== Arabidopsis thaliana NUDT23 – Nudix hydrolase 23, chloroplastic ==

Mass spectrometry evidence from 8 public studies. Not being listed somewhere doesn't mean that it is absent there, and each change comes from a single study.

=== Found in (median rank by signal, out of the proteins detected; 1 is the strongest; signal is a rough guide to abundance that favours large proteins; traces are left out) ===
- seedling | no. 2500 of 6200 (4 studies, 2000 to 4200)
- whole plant | no. 2500 of 4900 (3 studies, 2500 to 6100)
- leaf | no. 1900 of 2800 (1 study)

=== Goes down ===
- nitrogen starvation vs control with nitrogen, in atg5 knockout — Arabidopsis thaliana plants — 1.6x (n=4)
- nitrogen starvation vs control with nitrogen, in atg7 knockout — Arabidopsis thaliana plants — 1.5x (n=4)